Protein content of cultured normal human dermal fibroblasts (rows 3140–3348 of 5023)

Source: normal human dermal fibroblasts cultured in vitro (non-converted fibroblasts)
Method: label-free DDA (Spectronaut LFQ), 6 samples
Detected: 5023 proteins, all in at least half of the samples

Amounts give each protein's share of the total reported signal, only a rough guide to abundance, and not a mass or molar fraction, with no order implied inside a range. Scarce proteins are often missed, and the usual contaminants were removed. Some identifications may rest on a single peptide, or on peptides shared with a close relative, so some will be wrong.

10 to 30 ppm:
AAGAB, Alpha- and gamma-adaptin-binding protein p34 [Q6PD74]
ACTR1B, Beta-centractin [P42025]
ADISSP, Adipose-secreted signaling protein [Q9GZN8]
AHCYL1, S-adenosylhomocysteine hydrolase-like protein 1 [O43865]
AKT1S1, Proline-rich AKT1 substrate 1 [Q96B36]
ANKMY2, Ankyrin repeat and MYND domain-containing protein 2 [Q8IV38]
APOO, MICOS complex subunit MIC26 [Q9BUR5]
APPL1, DCC-interacting protein 13-alpha [Q9UKG1]
ARFGEF2, Brefeldin A-inhibited guanine nucleotide-exchange protein 2 [Q9Y6D5]
ARHGAP35, Rho GTPase-activating protein 35 [Q9NRY4]
ARMH3, Armadillo-like helical domain-containing protein 3 [Q5T2E6]
ASCC2, Activating signal cointegrator 1 complex subunit 2 [Q9H1I8]
ATG4B, Cysteine protease ATG4B [Q9Y4P1]
ATL1, Atlastin-1 [Q8WXF7]
ATP11C, Phospholipid-transporting ATPase IG [Q8NB49]
B3GAT3, Galactosylgalactosylxylosylprotein 3-beta-glucuronosyltransferase 3 [O94766]
BAIAP2, BAR/IMD domain-containing adapter protein 2 [Q9UQB8]
BCAS2, Pre-mRNA-splicing factor SPF27 [O75934]
BCS1L, Mitochondrial chaperone BCS1 [Q9Y276]
BLOC1S3, Biogenesis of lysosome-related organelles complex 1 subunit 3 [Q6QNY0]
BOD1, Biorientation of chromosomes in cell division protein 1 [Q96IK1]
C1GALT1C1, C1GALT1-specific chaperone 1 [Q96EU7]
CAMKK2, Calcium/calmodulin-dependent protein kinase kinase 2 [Q96RR4]
CANT1, Soluble calcium-activated nucleotidase 1 [Q8WVQ1]
CAVIN2, Caveolae-associated protein 2 [O95810]
CBX1, Chromobox protein homolog 1 [P83916]
CC2D1B, Coiled-coil and C2 domain-containing protein 1B [Q5T0F9]
CCDC43, Coiled-coil domain-containing protein 43 [Q96MW1]
CCDC80, Coiled-coil domain-containing protein 80 [Q76M96]
CCNYL1, Cyclin-Y-like protein 1 [Q8N7R7]
CD2BP2, CD2 antigen cytoplasmic tail-binding protein 2 [O95400]
CD36, Platelet glycoprotein 4 [P16671]
CDC16, Cell division cycle protein 16 homolog [Q13042]
CDC23, Cell division cycle protein 23 homolog [Q9UJX2]
CDH13, Cadherin-13 [P55290]
CDK11B/CDK11A, Cyclin-dependent kinase 11B [P21127]
CHERP, Calcium homeostasis endoplasmic reticulum protein [Q8IWX8]
CISD2, CDGSH iron-sulfur domain-containing protein 2 [Q8N5K1]
CLASP1, CLIP-associating protein 1 [Q7Z460]
COG2, Conserved oligomeric Golgi complex subunit 2 [Q14746]
COG7, Conserved oligomeric Golgi complex subunit 7 [P83436]
COX6A1, Cytochrome c oxidase subunit 6A1, mitochondrial [P12074]
COX7A2L, Cytochrome c oxidase subunit 7A2-like, mitochondrial [O14548]
CPSF7, Cleavage and polyadenylation specificity factor subunit 7 [Q8N684]
CTHRC1, Collagen triple helix repeat-containing protein 1 [Q96CG8]
CTIF, CBP80/20-dependent translation initiation factor [O43310]
DCLK1, Serine/threonine-protein kinase DCLK1 [O15075]
DCP1B, mRNA-decapping enzyme 1B [Q8IZD4]
DCPS, m7GpppX diphosphatase [Q96C86]
DNAJC2, DnaJ homolog subfamily C member 2 [Q99543]
DOCK11, Dedicator of cytokinesis protein 11 [Q5JSL3]
DPCD, Protein DPCD [Q9BVM2]
EDC4, Enhancer of mRNA-decapping protein 4 [Q6P2E9]
EFL1, Elongation factor-like GTPase 1 [Q7Z2Z2]
EMC4, ER membrane protein complex subunit 4 [Q5J8M3]
EPN2, Epsin-2 [O95208]
EVI5L, EVI5-like protein [Q96CN4]
FAM114A2, Protein FAM114A2 [Q9NRY5]
FBXO22, F-box only protein 22 [Q8NEZ5]
FEN1, Flap endonuclease 1 [P39748]
FIP1L1, Pre-mRNA 3'-end-processing factor FIP1 [A0A994J3I9]
FMN2, Formin-2 [Q9NZ56]
FRMD8, FERM domain-containing protein 8 [Q9BZ67]
FUT11, GDP-fucose protein O-fucosyltransferase 4 [Q495W5]
FXN, Frataxin, mitochondrial [Q16595]
GALT, Galactose-1-phosphate uridylyltransferase [P07902]
GAPVD1, GTPase-activating protein and VPS9 domain-containing protein 1 [Q14C86]
GEMIN5, Gem-associated protein 5 [Q8TEQ6]
GGA1, ADP-ribosylation factor-binding protein GGA1 [Q9UJY5]
GLMP, Glycosylated lysosomal membrane protein [Q8WWB7]
GMDS, GDP-mannose 4,6 dehydratase [O60547]
GOLGA2, Golgin subfamily A member 2 [Q08379]
GOLPH3, Golgi phosphoprotein 3 [Q9H4A6]
GRN, Progranulin [P28799]
GRSF1, G-rich sequence factor 1 [Q12849]
GSK3B, Glycogen synthase kinase-3 beta [P49841]
GTF2B, Transcription initiation factor IIB [Q00403]
GTF2F1, General transcription factor IIF subunit 1 [P35269]
HABP4, Intracellular hyaluronan-binding protein 4 [Q5JVS0]
HECTD3, E3 ubiquitin-protein ligase HECTD3 [Q5T447]
HMGA1, High mobility group protein HMG-I/HMG-Y [P17096]
HMGB3, High mobility group protein B3 [O15347]
HSPB2, Heat shock protein beta-2 [Q16082]
IDUA, Alpha-L-iduronidase [P35475]
IER3IP1, Immediate early response 3-interacting protein 1 [Q9Y5U9]
IGFBP7, Insulin-like growth factor-binding protein 7 [Q16270]
ILKAP, Integrin-linked kinase-associated serine/threonine phosphatase 2C [Q9H0C8]
IPO11, Importin-11 [Q9UI26]
KPNA1, Importin subunit alpha-5 [P52294]
LGALS3BP, Galectin-3-binding protein [Q08380]
LPCAT3, Lysophospholipid acyltransferase 5 [Q6P1A2]
LRP10, Low-density lipoprotein receptor-related protein 10 [Q7Z4F1]
LRP12, Low-density lipoprotein receptor-related protein 12 [Q9Y561]
LUC7L3, Luc7-like protein 3 [O95232]
MACROD1, ADP-ribose glycohydrolase MACROD1 [Q9BQ69]
MAIP1, m-AAA protease-interacting protein 1, mitochondrial [Q8WWC4]
MAPKAPK2, MAP kinase-activated protein kinase 2 [P49137]
MCM7, DNA replication licensing factor MCM7 [P33993]
MFSD1, Lysosomal dipeptide transporter MFSD1 [Q9H3U5]
MGMT, Methylated-DNA--protein-cysteine methyltransferase [P16455]
MICU1, Calcium uptake protein 1, mitochondrial [Q9BPX6]
MID1, E3 ubiquitin-protein ligase Midline-1 [O15344]
MRPL11, Large ribosomal subunit protein uL11m [Q9Y3B7]
MRPL43, Large ribosomal subunit protein mL43 [Q8N983]
MRPS28, Small ribosomal subunit protein bS1m [Q9Y2Q9]
MRPS35, Small ribosomal subunit protein mS35 [P82673]
MRPS7, Small ribosomal subunit protein uS7m [Q9Y2R9]
MSTO1, Protein misato homolog 1 [Q9BUK6]
MT-ATP8, ATP synthase F(0) complex subunit 8 [P03928]
MTHFD1L, Monofunctional C1-tetrahydrofolate synthase, mitochondrial [Q6UB35]
MTRES1, Mitochondrial transcription rescue factor 1 [Q9P0P8]
MTSS2, Protein MTSS 2 [Q765P7]
MYADM, Myeloid-associated differentiation marker [Q96S97]
NAA25, N-alpha-acetyltransferase 25, NatB auxiliary subunit [Q14CX7]
NCOA5, Nuclear receptor coactivator 5 [Q9HCD5]
NDUFA13, NADH dehydrogenase [ubiquinone] 1 alpha subcomplex subunit 13 [Q9P0J0]
NDUFB1, NADH dehydrogenase [ubiquinone] 1 beta subcomplex subunit 1 [O75438]
NDUFB4, NADH dehydrogenase [ubiquinone] 1 beta subcomplex subunit 4 [O95168]
NDUFB8, NADH dehydrogenase [ubiquinone] 1 beta subcomplex subunit 8, mitochondrial [O95169]
NDUFC1, NADH dehydrogenase [ubiquinone] 1 subunit C1, mitochondrial [O43677]
NECAP1, Adaptin ear-binding coat-associated protein 1 [Q8NC96]
NECTIN3, Nectin-3 [Q9NQS3]
NMES1, Normal mucosa of esophagus-specific gene 1 protein [Q9C002]
NOSIP, Nitric oxide synthase-interacting protein [Q9Y314]
NUDT16, U8 snoRNA-decapping enzyme [Q96DE0]
NUP133, Nuclear pore complex protein Nup133 [Q8WUM0]
NUP155, Nuclear pore complex protein Nup155 [O75694]
NUP188, Nucleoporin NUP188 [Q5SRE5]
NUP205, Nuclear pore complex protein Nup205 [Q92621]
OCRL, Inositol polyphosphate 5-phosphatase OCRL [Q01968]
OGT, UDP-N-acetylglucosamine--peptide N-acetylglucosaminyltransferase 110 kDa subunit [O15294]
PALS2, Protein PALS2 [Q9NZW5]
PAPSS1, Bifunctional 3'-phosphoadenosine 5'-phosphosulfate synthase 1 [O43252]
PCBD2, Pterin-4-alpha-carbinolamine dehydratase 2 [Q9H0N5]
PDCD11, Protein RRP5 homolog [Q14690]
PDCL3, Phosducin-like protein 3 [Q9H2J4]
PDHX, Pyruvate dehydrogenase protein X component, mitochondrial [O00330]
PEX5, Peroxisomal targeting signal 1 receptor [P50542]
PHKB, Phosphorylase b kinase regulatory subunit beta [Q93100]
PIGT, GPI-anchor transamidase component PIGT [Q969N2]
PIN4, Peptidyl-prolyl cis-trans isomerase NIMA-interacting 4 [Q9Y237]
PIP4K2A, Phosphatidylinositol 5-phosphate 4-kinase type-2 alpha [P48426]
PLEKHM2, Pleckstrin homology domain-containing family M member 2 [Q8IWE5]
PLXNC1, Plexin-C1 [O60486]
PNPLA6, Patatin-like phospholipase domain-containing protein 6 [Q8IY17]
POLR2E, DNA-directed RNA polymerases I, II, and III subunit RPABC1 [P19388]
POLR2L, DNA-directed RNA polymerases I, II, and III subunit RPABC5 [P62875]
PPID, Peptidyl-prolyl cis-trans isomerase D [Q08752]
PPP1R14B, Protein phosphatase 1 regulatory subunit 14B [Q96C90]
PPP6R2, Serine/threonine-protein phosphatase 6 regulatory subunit 2 [O75170]
PREB, Guanine nucleotide-exchange factor SEC12 [Q9HCU5]
PREPL, Prolyl endopeptidase-like [Q4J6C6]
PRKG2, cGMP-dependent protein kinase 2 [Q13237]
PTPRS, Receptor-type tyrosine-protein phosphatase S [Q13332]
QPCTL, Glutaminyl-peptide cyclotransferase-like protein [Q9NXS2]
RBM12, RNA-binding protein 12 [Q9NTZ6]
RELCH, RAB11-binding protein RELCH [Q9P260]
RIPOR1, Rho family-interacting cell polarization regulator 1 [Q6ZS17]
S100A8, Protein S100-A8 [P05109]
SAMD4B, Protein Smaug homolog 2 [Q5PRF9]
SARM1, NAD(+) hydrolase SARM1 [Q6SZW1]
SART3, Spliceosome associated factor 3, U4/U6 recycling protein [Q15020]
SDC4, Syndecan-4 [P31431]
SDF2, Stromal cell-derived factor 2 [Q99470]
SEC16A, Protein transport protein Sec16A [O15027]
SLAIN2, SLAIN motif-containing protein 2 [Q9P270]
SLC12A2, Solute carrier family 12 member 2 [P55011]
SLC27A1, Long-chain fatty acid transport protein 1 [Q6PCB7]
SLC2A10, Solute carrier family 2, facilitated glucose transporter member 10 [O95528]
SLC30A1, Proton-coupled zinc antiporter SLC30A1 [Q9Y6M5]
SLC4A2, Anion exchange protein 2 [P04920]
SMAD4, Mothers against decapentaplegic homolog 4 [Q13485]
SMAP1, Stromal membrane-associated protein 1 [Q8IYB5]
SNF8, Vacuolar-sorting protein SNF8 [Q96H20]
SP100, Nuclear autoantigen Sp-100 [P23497]
SPPL2A, Signal peptide peptidase-like 2A [Q8TCT8]
SRSF5, Serine/arginine-rich splicing factor 5 [Q13243]
SYNM, Synemin [O15061]
SZRD1, SUZ RNA-binding domain-containing [Q7Z422]
TACC1, Transforming acidic coiled-coil-containing protein 1 [O75410]
TAOK1, Serine/threonine-protein kinase TAO1 [Q7L7X3]
TAP2, Antigen peptide transporter 2 [Q03519]
TBC1D5, TBC1 domain family member 5 [Q92609]
THOC1, THO complex subunit 1 [Q96FV9]
TMCO1, Calcium load-activated calcium channel [Q9UM00]
TMEM30A, Cell cycle control protein 50A [Q9NV96]
TMEM87B, Transmembrane protein 87B [Q96K49]
TNIK, TRAF2 and NCK-interacting protein kinase [Q9UKE5]
TNPO2, Transportin-2 [O14787]
TRIM3, Tripartite motif-containing protein 3 [O75382]
TRIP6, Thyroid receptor-interacting protein 6 [Q15654]
TSC1, Hamartin [Q92574]
TSC22D1, TSC22 domain family protein 1 [Q15714]
TTC1, Tetratricopeptide repeat protein 1 [Q99614]
UBA5, Ubiquitin-like modifier-activating enzyme 5 [Q9GZZ9]
UFSP2, Ufm1-specific protease 2 [Q9NUQ7]
USP10, Ubiquitin carboxyl-terminal hydrolase 10 [Q14694]
VPS18, Vacuolar protein sorting-associated protein 18 homolog [Q9P253]
VPS41, Vacuolar protein sorting-associated protein 41 homolog [P49754]
VPS50, Syndetin [Q96JG6]
VRK2, Serine/threonine-protein kinase VRK2 [Q86Y07]
VWA8, von Willebrand factor A domain-containing protein 8 [A3KMH1]
WDR33, pre-mRNA 3' end processing protein WDR33 [Q9C0J8]
WDR44, WD repeat-containing protein 44 [Q5JSH3]
WDR5, WD repeat-containing protein 5 [P61964]
XPO7, Exportin-7 [Q9UIA9]
ZC3H7A, Zinc finger CCCH domain-containing protein 7A [Q8IWR0]
ZNF326, DBIRD complex subunit ZNF326 [Q5BKZ1]
ZZEF1, Zinc finger ZZ-type and EF-hand domain-containing protein 1 [O43149]